## Reticulophagy regulator 2 (FAM134A) in Gallus gallus

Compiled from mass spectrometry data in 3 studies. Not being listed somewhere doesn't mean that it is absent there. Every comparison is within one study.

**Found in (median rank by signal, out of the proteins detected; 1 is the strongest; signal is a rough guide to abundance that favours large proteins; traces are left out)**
brain | #2200 of 6300 (1 study)
midbrain | #3000 of 5800 (1 study)
liver | #3600 of 5300 (1 study)